Title: Transcription initiation factor IIA subunit 1 (TfIIA-L) in Drosophila melanogaster [P52654]

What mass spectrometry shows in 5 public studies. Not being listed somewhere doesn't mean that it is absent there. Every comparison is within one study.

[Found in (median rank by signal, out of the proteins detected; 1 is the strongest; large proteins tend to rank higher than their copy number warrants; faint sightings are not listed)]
- testis [rank 2300 of 5700 (1 study)]
- S2R+ cells [rank 3000 of 4300 (1 study)]
- prepupa [rank 4600 of 6900 (1 study)]

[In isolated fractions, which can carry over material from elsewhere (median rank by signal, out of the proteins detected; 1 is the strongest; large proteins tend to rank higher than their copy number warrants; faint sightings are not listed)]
- embryo, nucleus [rank 400 of 3600 (1 study)]

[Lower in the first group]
- heterozygous dilp1 mutation vs mtDNA mutator alone [whole third instar Drosophila melanogaster larvae]: 1.7x (n=4)